Staphylococcus aureus ugtP (Processive diacylglycerol beta-glucosyltransferase)

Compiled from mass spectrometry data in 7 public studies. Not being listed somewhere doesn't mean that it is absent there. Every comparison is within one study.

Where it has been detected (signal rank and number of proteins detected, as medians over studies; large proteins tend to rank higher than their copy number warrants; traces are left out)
  cultured cells [#1100 of 1900 (3 studies, 1000 to 1100)]

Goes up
  Staphylococcus aureus USA300 Lac (JE2) cells; 6 µM L15 (5 h) vs DMSO: 2.3× (n=4)

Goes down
  S. aureus Newman cultured in TSB; crizotinib (0.5x MIC, 1 h) vs untreated: 3× (n=3)
  ciprofloxacin-resistant Staphylococcus aureus (strain NCTC 8325 background); A549 cell infection environment vs TSB medium: 3.1× (n=3)
  ciprofloxacin-sensitive Staphylococcus aureus (strain NCTC 8325 background); A549 cell infection environment vs TSB medium: 3.5× (n=3)
  Staphylococcus aureus USA300 JE2 strains grown in Mueller-Hinton broth; monensin-resistant mutant 2 vs susceptible parent strain: 1.5× (n=2)
  Staphylococcus aureus NCTC 8325 cultures in stationary growth phase; 3.13 µM I16 vs DMSO, stationary phase: quantified only in DMSO stationary (n=3)
  cells of Staphylococcus aureus USA300 LAC grown in TSB; 6 h vs 3 h of growth: 4× (n=4)
  cells of Staphylococcus aureus USA300 LAC grown in TSB; 16 h vs 3 h of growth: 3.8× (n=4)